Title: Proteins co-immunoprecipitating with GFP-tagged Scribble versus GFP alone in human HEK293 cells

Scribble (SCRIB) is an epithelial polarity protein built from N-terminal leucine-rich repeats, four PDZ domains and a C-terminal proline-rich region. It helps maintain cell-cell adhesion and orient the mitotic spindle. Human HEK293 cells were transiently transfected with GFP-tagged wild-type Scribble or with GFP alone. Anti-GFP immunoprecipitates were digested on the beads and analysed by label-free LC-MS/MS, so proteins enriched with the Scribble bait over the GFP control are candidate interaction partners.

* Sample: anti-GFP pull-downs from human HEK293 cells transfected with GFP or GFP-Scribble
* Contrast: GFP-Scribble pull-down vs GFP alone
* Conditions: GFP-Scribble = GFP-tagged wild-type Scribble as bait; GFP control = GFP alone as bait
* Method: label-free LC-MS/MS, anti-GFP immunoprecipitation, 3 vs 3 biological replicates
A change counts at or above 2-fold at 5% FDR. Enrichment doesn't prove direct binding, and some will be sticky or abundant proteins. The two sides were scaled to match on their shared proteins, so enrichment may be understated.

Of 406 proteins compared, 58 were enriched.

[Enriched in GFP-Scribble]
{"gene": "SCRIB", "accession": "Q14160", "factor": "1600×", "consistent replicates": "3/3"}
{"gene": "VIM", "accession": "P08670", "factor": "29×", "consistent replicates": "3/3"}
{"gene": "HSPA1B/HSPA1A", "accession": "P0DMV9", "factor": "5×", "consistent replicates": "3/3"}
{"gene": "RBM39", "accession": "Q14498", "factor": "5×", "consistent replicates": "3/3"}
{"gene": "DNAJA3", "accession": "Q96EY1", "factor": "3.4×", "consistent replicates": "3/3"}
{"gene": "HSPA8", "accession": "P11142", "factor": "3.3×", "consistent replicates": "3/3"}
{"gene": "DPM1", "accession": "O60762", "factor": "3.2×", "consistent replicates": "3/3"}
{"gene": "RICTOR", "accession": "Q6R327", "factor": "3×", "consistent replicates": "3/3"}
{"gene": "NTPCR", "accession": "Q9BSD7", "factor": "2.8×", "consistent replicates": "3/3"}
{"gene": "RPS27/RPS27L", "accession": "P42677", "factor": "2.7×", "consistent replicates": "3/3"}
{"gene": "HSP90AA1", "accession": "P07900", "factor": "2.7×", "consistent replicates": "3/3"}
{"gene": "TAF6L", "accession": "Q9Y6J9", "factor": "2.6×", "consistent replicates": "2/2"}
{"gene": "SLC25A6", "accession": "P12236", "factor": "2.6×", "consistent replicates": "3/3"}
{"gene": "ABCF2", "accession": "Q9UG63", "factor": "2.3×", "consistent replicates": "3/3"}
{"gene": "PGAM5", "accession": "Q96HS1", "factor": "2.3×", "consistent replicates": "3/3"}
{"gene": "EIF4A1", "accession": "P60842", "factor": "2.1×", "consistent replicates": "3/3"}
{"gene": "SNRPN/SNRPB", "accession": "P63162", "factor": "2.1×", "consistent replicates": "3/3"}
{"gene": "DDX3X/DDX3Y", "accession": "O00571", "factor": "2.1×", "consistent replicates": "3/3"}
{"gene": "IQGAP3", "accession": "Q86VI3", "factor": "2.1×", "consistent replicates": "3/3"}
{"gene": "TUFM", "accession": "P49411", "factor": "2.1×", "consistent replicates": "3/3"}
{"gene": "SLC25A10", "accession": "Q9UBX3", "factor": "2.1×", "consistent replicates": "3/3"}
{"gene": "TUBB4A", "accession": "P04350", "factor": "2×", "consistent replicates": "3/3"}

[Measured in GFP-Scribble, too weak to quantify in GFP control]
{"gene": "GIT1", "accession": "Q9Y2X7", "replicates detected": "3/3"}
{"gene": "ARHGEF7", "accession": "Q14155", "replicates detected": "3/3"}
{"gene": "INA", "accession": "Q16352", "replicates detected": "3/3"}
{"gene": "GIT2", "accession": "Q14161", "replicates detected": "3/3"}
{"gene": "CEP170", "accession": "Q5SW79", "replicates detected": "3/3"}
{"gene": "NOS1AP", "accession": "O75052", "replicates detected": "3/3"}
{"gene": "NEFL", "accession": "P07196", "replicates detected": "3/3"}
{"gene": "ATP5MK", "accession": "Q96IX5", "replicates detected": "3/3"}
{"gene": "MAP7D3", "accession": "Q8IWC1", "replicates detected": "3/3"}
{"gene": "TRIM28", "accession": "Q13263", "replicates detected": "3/3"}
{"gene": "TRIM27", "accession": "P14373", "replicates detected": "3/3"}
{"gene": "ACP1", "accession": "P24666", "replicates detected": "3/3"}
{"gene": "ARAF", "accession": "P10398", "replicates detected": "3/3"}
{"gene": "TMCO1", "accession": "Q9UM00", "replicates detected": "3/3"}
{"gene": "PLEC", "accession": "Q15149", "replicates detected": "3/3"}
{"gene": "KIF1B/KIF1A", "accession": "O60333", "replicates detected": "3/3"}
{"gene": "ARG1", "accession": "P05089", "replicates detected": "3/3"}
{"gene": "POLDIP3", "accession": "Q9BY77", "replicates detected": "3/3"}
{"gene": "ALDH18A1", "accession": "P54886", "replicates detected": "3/3"}
{"gene": "PFKM", "accession": "P08237", "replicates detected": "3/3"}
{"gene": "YME1L1", "accession": "Q96TA2", "replicates detected": "3/3"}
{"gene": "MTCH1", "accession": "Q9NZJ7", "replicates detected": "3/3"}
{"gene": "HSPA9", "accession": "P38646", "replicates detected": "3/3"}
{"gene": "IQSEC1", "accession": "Q6DN90", "replicates detected": "3/3"}
{"gene": "GALK1", "accession": "P51570", "replicates detected": "3/3"}
{"gene": "ERH", "accession": "P84090", "replicates detected": "3/3"}
{"gene": "PYCR2", "accession": "Q96C36", "replicates detected": "3/3"}
{"gene": "GTPBP6", "accession": "O43824", "replicates detected": "3/3"}
{"gene": "MAP7D1", "accession": "Q3KQU3", "replicates detected": "3/3"}
{"gene": "CAMK2D", "accession": "Q13557", "replicates detected": "3/3"}
{"gene": "GLB1", "accession": "P16278", "replicates detected": "3/3"}
{"gene": "KRT18", "accession": "P05783", "replicates detected": "3/3"}
{"gene": "RPS6KA3", "accession": "P51812", "replicates detected": "3/3"}
{"gene": "SFXN2", "accession": "Q96NB2", "replicates detected": "3/3"}
{"gene": "LARP4", "accession": "Q71RC2", "replicates detected": "3/3"}
{"gene": "RARS2", "accession": "Q5T160", "replicates detected": "3/3"}

GIT1, GIT2, the Rho exchange factor ARHGEF7 (beta-PIX) and NOS1AP are established Scribble partners. They were found only with the Scribble bait and not detected in the GFP control. Vimentin is among the most enriched proteins, while the HSP70, HSC70 and HSP90 chaperones show smaller gains (about 2.7 to 5-fold), which may partly reflect the overexpressed bait.